Title: transketolase (LOC100781676), Glycine max

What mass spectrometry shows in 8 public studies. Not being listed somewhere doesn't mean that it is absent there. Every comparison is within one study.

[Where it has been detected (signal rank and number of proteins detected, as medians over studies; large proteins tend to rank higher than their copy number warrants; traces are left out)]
leaf	rank 24 of 1800 (4 studies, 11 to 200)
leaf (Glycine max with Tetranychus urticae)	rank 39 of 840 (1 study)
alternative protein food	rank 490 of 4300 (1 study)
seed	rank 1000 of 3500 (1 study)
radicle	rank 1100 of 3100 (1 study)
root	rank 2800 of 5500 (1 study)

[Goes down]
Tetranychus urticae infestation (21 days) vs not infested, in leaves of soybean plants (Glycine max): 2.9× (n=3)